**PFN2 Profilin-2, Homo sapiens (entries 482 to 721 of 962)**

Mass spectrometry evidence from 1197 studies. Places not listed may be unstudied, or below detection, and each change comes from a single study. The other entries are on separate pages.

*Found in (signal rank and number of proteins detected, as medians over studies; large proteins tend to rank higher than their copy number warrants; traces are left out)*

astrocytes (Homo sapiens with Human immunodeficiency virus 1 with Severe acute respiratory syndrome coronavirus 2)	no. 1800 of 5600 (1 study)
cultured cancer cells	no. 2200 of 8300 (1 study)
HSMM-C3 cells	no. 1600 of 4100 (1 study)
OKF6/TERT1 cells	no. 1600 of 4100 (1 study)
urothelial tumor cells	no. 1500 of 3700 (1 study)
melanoma tumor	no. 1300 of 2700 (1 study)
HepaRG cells	no. 1200 of 2200 (2 studies, 1100 to 1200)
SU-DIPGXIII cells	no. 1300 of 2600 (1 study)
UPMM3 cells	no. 1400 of 3200 (1 study)
heart left ventricle	no. 1600 of 4300 (4 studies, 600 to 2400)
HPNE cells	no. 1800 of 4900 (1 study)
A549 cells (Homo sapiens with Human adenovirus C serotype 5)	no. 1900 of 5600 (1 study)
T2 cells	no. 1700 of 4700 (1 study)
interventricular septum	no. 1900 of 5400 (1 study)
iris	no. 1300 of 2800 (1 study)
left atrium	no. 1800 of 5300 (1 study)
MEG-01 cells	no. 2200 of 7300 (2 studies, 1800 to 2600)
right ventricle myocardium	no. 1300 of 2600 (1 study)
breast	no. 2000 of 5900 (1 study)
endothelial cells	no. 1700 of 4300 (1 study)
skin	no. 1700 of 4200 (6 studies, 920 to 2400)
LNCaP AI cells	no. 2100 of 6700 (1 study)
left ventricle	no. 1800 of 5000 (5 studies, 970 to 2300)
seminal vesicle	no. 1100 of 1800 (1 study)
liver sinusoidal endothelial cells	no. 2100 of 6800 (1 study)
MKL-1 cells (Homo sapiens with Merkel cell polyomavirus)	no. 1600 of 3900 (1 study)
LNCaP-abl cells	no. 1100 of 1900 (1 study)
left ventricle myocardium	no. 1400 of 2700 (2 studies)
MAST109 cells	no. 2400 of 8700 (1 study)
occipital artery	no. 1700 of 4200 (1 study)
KM12SM cells	no. 2100 of 6700 (1 study)
subcutaneous adipose tissue	no. 1800 of 4800 (2 studies, 970 to 2600)
hESC-derived organoids	no. 2200 of 7200 (1 study)
bone marrow stromal stem cells	no. 1600 of 3700 (1 study)
gastric cancer cell lines	no. 2300 of 7500 (1 study)
RKO cells	no. 1800 of 4700 (8 studies, middle half 1600 to 2000)
tumor	no. 2100 of 6200 (1 study)
jejunal mucosa	no. 2200 of 6400 (1 study)
esophagus	no. 2100 of 5800 (3 studies, 1800 to 3300)
H1975 cells	no. 1500 of 3000 (1 study)
pancreatic cancer cells	no. 2200 of 6300 (3 studies, 630 to 2400)
urothelial tumoroids	no. 1700 of 3800 (1 study)
temporal lobe	no. 1700 of 3800 (1 study)
exocrine pancreas parenchyma	no. 1400 of 2500 (1 study)
organotypic epidermis	no. 2300 of 6700 (1 study)
HPB-ALL cells	no. 1600 of 3200 (1 study)
patient-derived tumoroids	no. 2300 of 6600 (1 study)
KCNR cells	no. 2600 of 8700 (1 study)
amnion	no. 1300 of 2100 (1 study)
chronic lymphocytic leukemia cells	no. 1800 of 4000 (2 studies, 1700 to 1900)
TT cells	no. 2500 of 8100 (1 study)
Mast97 cells	no. 2600 of 8700 (1 study)
SEM cells	no. 2500 of 8100 (1 study)
iPSC-derived cardioids	no. 1900 of 4600 (1 study)
HepAD38 cells	no. 1900 of 4400 (1 study)
Caco-2 cells (Homo sapiens with Severe acute respiratory syndrome coronavirus 2)	no. 2000 of 5100 (4 studies, 1500 to 2100)
breast cell lines	no. 1400 of 2300 (1 study)
Huh7 cells (Homo sapiens with SARS coronavirus)	no. 2300 of 6500 (1 study)
intestine	no. 1400 of 2600 (1 study)
293T cells	no. 2100 of 5400 (2 studies, 1900 to 2200)
iPS cells	no. 1800 of 3800 (4 studies, 600 to 2300)
urothelial cells	no. 2500 of 7500 (1 study)
KMS-34 cells	no. 1900 of 4700 (1 study)
pancreatic stroma	no. 1300 of 2000 (1 study)
RD cells (Homo sapiens with Enterovirus A71)	no. 1500 of 2600 (1 study)
iPSC-derived retinal pigment epithelium	no. 2500 of 7600 (1 study)
WM-266-4 cells	no. 1400 of 2500 (1 study)
epidermis	no. 1200 of 1900 (1 study)
SUIT-2.028 cells	no. 1200 of 1700 (1 study)
CuFi-5 cells	no. 1700 of 3700 (1 study)
C-28/I2 cells	no. 1800 of 3800 (1 study)
COR-L24 cells	no. 2700 of 8500 (1 study)
bone marrow plasma cells	no. 1800 of 3900 (1 study)
right atrium	no. 2100 of 5200 (2 studies, 2000 to 2300)
Tig120 fibroblasts	no. 1700 of 3500 (1 study)
fibroblasts (Homo sapiens with Murine respirovirus)	no. 2500 of 7300 (1 study)
H460 cells	no. 1600 of 3000 (1 study)
pancreatic tumor stroma	no. 1300 of 1900 (1 study)
urothelial cells (Homo sapiens with BK polyomavirus)	no. 2600 of 7500 (1 study)
lung tumor	no. 2000 of 4700 (5 studies, 940 to 3600)
ascending colon	no. 1400 of 2300 (1 study)
paraganglioma	no. 1800 of 3500 (1 study)
SQ20B cells	no. 1700 of 3200 (1 study)
luminal progenitor cells	no. 2300 of 5800 (1 study)
fibroblastic foci	no. 1600 of 2700 (1 study)
LM3 cells	no. 2200 of 5300 (1 study)
MCF7 and T47D cells	no. 2600 of 7400 (1 study)
myospheres	no. 1500 of 2500 (1 study)
ovarian carcinoma	no. 2000 of 4400 (1 study)
renal proximal tubular epithelial cells (Homo sapiens with BK polyomavirus)	no. 2600 of 7500 (1 study)
colon	no. 2000 of 4400 (6 studies, 890 to 3300)
C3A cells	no. 1800 of 3400 (1 study)
SiHa cells (Homo sapiens with Human papillomavirus type 16)	no. 1900 of 3900 (1 study)
Expi293F cells	no. 1800 of 3400 (1 study)
UPMD2 cells	no. 1700 of 3200 (1 study)
VM-Cub-1 cells	no. 1500 of 2400 (1 study)
craniopharyngioma	no. 2300 of 5300 (1 study)
MEL202 R625G-DEG cells	no. 2800 of 7900 (1 study)
HLE-B3 cells	no. 2100 of 4600 (1 study)
LM2 cells	no. 2700 of 7400 (1 study)
colon mucosa	no. 2100 of 4200 (3 studies, 1800 to 2700)
NCI-H1568 cells	no. 2700 of 7200 (1 study)
SCC61 cells	no. 1800 of 3300 (1 study)
visceral adipose tissue	no. 1600 of 2500 (1 study)
SW480 and SW620 cells	no. 1900 of 3700 (1 study)
RH36 cells	no. 2100 of 4300 (1 study)
renal proximal tubular epithelial cells	no. 2800 of 7500 (1 study)
PL45 cells	no. 1600 of 2500 (1 study)
epithelium overlying fibroblastic foci	no. 1600 of 2500 (1 study)
92-1 cells	no. 1800 of 2900 (1 study)
MDA-MB-231 cells	no. 2300 of 5000 (24 studies, middle half 1900 to 3200)
cultured breast cell line	no. 2800 of 6900 (1 study)
WaGa cells (Homo sapiens with Merkel cell polyomavirus)	no. 2100 of 4200 (1 study)
colorectal adenoma	no. 2600 of 6300 (2 studies, 2100 to 3200)
colorectal tumor	no. 2400 of 5100 (4 studies, 1600 to 3300)
Patu-T cells	no. 1800 of 2800 (1 study)
hepatocytes	no. 2200 of 4300 (2 studies, 1900 to 2500)
osteoblasts	no. 2800 of 7100 (1 study)
liver	no. 2300 of 4800 (11 studies, middle half 2000 to 2500)
transplanted colon organoids	no. 2300 of 4700 (1 study)
1BR3-hTERT cells	no. 2900 of 7400 (1 study)
right atrial appendage	no. 2200 of 3900 (1 study)
LP-1 cells	no. 3100 of 8100 (1 study)
SNU-423 cells	no. 2800 of 6600 (1 study)
SUP-T1 cells	no. 2000 of 3100 (1 study)
jejunal enterocytes	no. 2800 of 6200 (1 study)
osteosarcoma cells	no. 3000 of 7100 (1 study)
Hep3B2.1-7 cells	no. 2900 of 6600 (1 study)
granulosa cells	no. 2100 of 3400 (3 studies, 1600 to 2300)
naive pluripotent stem cells	no. 2400 of 4300 (1 study)
PeTa cells	no. 2200 of 3700 (1 study)
dermal microvascular endothelial cells	no. 3000 of 6700 (2 studies, 1600 to 4500)
primary hepatocytes	no. 2700 of 5400 (2 studies, 2300 to 3200)
HCT-15 cells	no. 2900 of 5900 (2 studies, 2800 to 3000)
adipocytes	no. 2300 of 3700 (2 studies, 1600 to 3100)
RERF-LC-KJ cells	no. 2200 of 3300 (1 study)
LOUCY cells	no. 2300 of 3600 (1 study)
ileum	no. 2300 of 3500 (1 study)
metastatic pancreatic ductal adenocarcinoma tumor	no. 3200 of 7000 (1 study)
pancreatic tumor epithelium	no. 2200 of 3200 (1 study)
nasal mucosa	no. 2500 of 4000 (1 study)
ovarian clear cell carcinoma cells	no. 3000 of 6100 (1 study)
TIG-3 cells	no. 3200 of 6700 (1 study)
BT-20 cells	no. 3100 of 6000 (2 studies, 790 to 5300)
hepatocyte spheroids	no. 2400 of 3400 (2 studies, 2200 to 2600)
naive T cells	no. 3000 of 5400 (1 study)
MDA-MB-468 cells	no. 3400 of 6700 (3 studies, 710 to 3700)
memory T cells	no. 3100 of 5500 (1 study)
mesangial cells	no. 3400 of 6800 (1 study)
SD-1 cells	no. 3100 of 5700 (1 study)
A549 cells (Homo sapiens with Simian adenovirus Y25 with Severe acute respiratory syndrome coronavirus 2)	no. 3400 of 6400 (1 study)
MM.1S cells	no. 3500 of 6800 (3 studies, 1600 to 5300)
KYSE-270 cells	no. 3900 of 8300 (1 study)
liver spheroids	no. 3300 of 5900 (1 study)
OV231 cells	no. 3600 of 7200 (1 study)
OCI-Ly1 cells	no. 3800 of 7900 (1 study)
synovial membrane	no. 3600 of 7000 (1 study)
T-ALL cells	no. 3800 of 7500 (1 study)
stem cell-derived cerebral organoids	no. 3300 of 5600 (1 study)
HEL cells	no. 3300 of 5500 (1 study)
bile duct	no. 3000 of 4600 (1 study)
HPAF-II cells	no. 3100 of 4900 (1 study)
Ramos cells	no. 3400 of 5500 (4 studies, 2100 to 4000)
proximal tubular epithelial cells	no. 3700 of 6400 (1 study)
MOLT-4 cells	no. 3400 of 5600 (2 studies, 3100 to 3800)
peripheral blood mononuclear cells	no. 3600 of 5900 (2 studies, 3100 to 4100)
tonsil	no. 3300 of 5000 (1 study)
LS180 cells	no. 5000 of 11000 (1 study)
N/TERT-1 keratinocytes	no. 4000 of 6900 (1 study)
HCCLM3 cells	no. 3700 of 5800 (1 study)
Huh7 cells (Homo sapiens with MERS coronavirus)	no. 4000 of 6900 (1 study)
valve interstitial cells	no. 4300 of 7600 (1 study)
MRC-5 cells (Homo sapiens with Simian adenovirus Y25 with Severe acute respiratory syndrome coronavirus 2)	no. 3800 of 5900 (1 study)
fibroblasts (Homo sapiens with Human betaherpesvirus 5)	no. 4100 of 6900 (1 study)
giant cell tumor of bone cells	no. 4200 of 7000 (1 study)
KBM-7 cells	no. 4400 of 7500 (1 study)
OE33 cells	no. 3800 of 5500 (1 study)
PEO1 cells	no. 4100 of 6300 (1 study)
lymphoma cell lines	no. 5000 of 9100 (1 study)
D283 Med cells	no. 5100 of 9600 (1 study)
SKM-1 cells	no. 4200 of 6000 (1 study)
NCI-H929 cells	no. 5000 of 8500 (1 study)
JJN-3 cells	no. 5000 of 8400 (1 study)
K029A cells	no. 4500 of 6600 (1 study)
mobilized peripheral blood CD34+ cells	no. 5100 of 8300 (1 study)
SU.86.86 cells	no. 5100 of 7900 (1 study)
RC-K8 cells	no. 5100 of 7800 (1 study)
iPSC-derived macrophages	no. 5700 of 9100 (1 study)

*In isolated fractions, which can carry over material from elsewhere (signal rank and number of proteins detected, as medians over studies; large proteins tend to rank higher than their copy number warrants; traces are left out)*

iPSC-derived motor neurons, synaptosomes	no. 160 of 3300 (1 study)
HEK293F cells, cytoplasm	no. 260 of 5700 (1 study)
iPSC-derived astrocytes, culture medium	no. 200 of 3100 (1 study)
frontal cortex, sarkosyl-insoluble fraction	no. 170 of 2100 (1 study)
HEK293F cells, cytosol	no. 220 of 2900 (1 study)
T128 cells, cell surface	no. 210 of 2800 (1 study)
IMR-90 cells, soluble fraction	no. 360 of 7100 (1 study)
16HBE14o- cells, microvesicles	no. 260 of 3800 (1 study)
substantia nigra, neuromelanin granules	no. 180 of 1800 (1 study)
iPSC-derived astrocytes, extracellular vesicles	no. 270 of 3600 (1 study)
neuroblastoma tumoroids, culture medium	no. 160 of 1200 (1 study)
brain, extracellular vesicles	no. 240 of 2400 (2 studies, 160 to 320)
iPSC-derived astrocytes, extracellular vesicles (Homo sapiens with JC polyomavirus)	no. 300 of 3600 (1 study)
seminal plasma, extracellular vesicles	no. 240 of 2200 (1 study)
fetal cortex cerebroids, cellular CHAPS-soluble fraction	no. 280 of 2700 (1 study)
foreskin fibroblasts, cytoplasm	no. 420 of 5900 (1 study)
16HBE14o- cells, microvesicles (Homo sapiens with Mycobacteroides abscessus)	no. 390 of 4500 (1 study)
fetal cortex cerebroids, soluble ECM fraction	no. 340 of 2800 (1 study)
frontal cortex, aggregate-depleted supernatant	no. 260 of 1500 (1 study)
brain white matter, myelin	no. 460 of 4600 (1 study)
angular gyrus, Sarkosyl-soluble fraction	no. 440 of 4000 (1 study)
SW480 cells, culture medium	no. 440 of 3700 (2 studies, 270 to 600)
spinal cord, insoluble fraction	no. 190 of 690 (1 study)
N/TERT keratinocytes, culture medium	no. 200 of 740 (1 study)
fibroblasts, culture medium	no. 310 of 1700 (1 study)
HEK293F cells, nucleus	no. 580 of 5100 (1 study)
retina, extracellular vesicles	no. 290 of 1300 (1 study)
brain, total lysate	no. 280 of 1100 (1 study)
BEAS-2B cells, cytoplasm	no. 560 of 3800 (1 study)
angular gyrus, sarkosyl-insoluble fraction	no. 810 of 7500 (1 study)
Expi293F cells, extracellular vesicles	no. 500 of 2900 (1 study)
IMR-90 cells, insoluble fraction	no. 810 of 7300 (1 study)
HT-29 cells, culture medium	no. 450 of 2200 (1 study)
white matter, extracellular vesicles	no. 580 of 3500 (1 study)
kidney organoids, cellular fraction	no. 640 of 4100 (1 study)
urine, extracellular vesicles	no. 420 of 1700 (3 studies, 200 to 700)
NGP cells, plasma membrane	no. 790 of 5500 (1 study)
kidney organoids, extracellular matrix	no. 630 of 3500 (1 study)
HCT116 cells, culture medium	no. 530 of 2400 (1 study)
MIA PaCa-2 cells, soluble fraction	no. 490 of 2000 (1 study)
MCF-7 cells, extracellular vesicles	no. 540 of 2400 (2 studies, 460 to 630)
LoVo cells, culture medium	no. 540 of 2100 (1 study)
HPDE cells, culture medium	no. 530 of 2000 (1 study)
LoVo cells, extracellular vesicles	no. 530 of 2000 (1 study)
hippocampus, lysis buffer extract	no. 800 of 4300 (1 study)
aorta, whole extract	no. 560 of 2000 (1 study)
glioblastoma cells, culture medium	no. 600 of 2300 (1 study)
neuroblastoma xenograft, plasma membrane	no. 830 of 4300 (1 study)
fibroblasts, mitochondria-enriched membranes	no. 710 of 3100 (1 study)
virions (Human betaherpesvirus 5 with Homo sapiens)	no. 630 of 2300 (2 studies, 470 to 790)
HT-29 cells, extracellular vesicles	no. 640 of 2300 (1 study)
prostate cancer cells, culture medium	no. 820 of 3600 (2 studies, 230 to 1400)